**Uncharacterized protein (CELE_W01F3.2) in Caenorhabditis elegans**

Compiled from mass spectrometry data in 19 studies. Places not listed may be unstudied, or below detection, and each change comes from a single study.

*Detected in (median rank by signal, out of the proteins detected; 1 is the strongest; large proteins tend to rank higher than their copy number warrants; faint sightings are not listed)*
adult worm	#320 of 1900 (1 study)
whole organism	#810 of 3800 (7 studies, 510 to 3000)
whole body	#1900 of 5100 (4 studies, 1000 to 3200)
gonad	#1700 of 2700 (1 study)
whole animal	#2600 of 5000 (3 studies, 2500 to 2700)
young adult	#3100 of 4900 (1 study)

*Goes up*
adult day 10 vs adult day 1 [single whole adult Caenorhabditis elegans worms]: 11-fold (n=10)
adult day 5 vs adult day 1 [single whole adult Caenorhabditis elegans worms]: 8-fold (n=11)
UV-B (60 mJ/cm2, 6 h) vs mock treatment [whole L1 larvae of Caenorhabditis elegans (wild type N2)]: 2.7-fold (n=5)
UV-B (60 mJ/cm2, 6 h) vs mock treatment [whole L1 larvae of Caenorhabditis elegans lin-52(n771) mutants]: 2.7-fold (n=5)
day 6 vs day 0, wild type [insoluble protein aggregates from Caenorhabditis elegans]: 79-fold (n=3)
ufd-3 mutant vs wild type [whole Caenorhabditis elegans worms]: 1.5-fold (n=3)
day 15 vs day 1 of adulthood, wild type [whole adult C. elegans worms]: 2.2-fold (n=4)
adult day 12 vs adult day 2, both control RNAi [whole adult Caenorhabditis elegans worms fed E. coli HT115]: 3.5-fold (n=5)
cisplatin (300 ug/ml, 6 h) vs untreated [1-day-old adult Caenorhabditis elegans wild-type worms]: 1.8-fold (n=4)

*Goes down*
vhl-1(ok161) mutant vs wild type [young adult Caenorhabditis elegans worms]: 2.5-fold (n=3)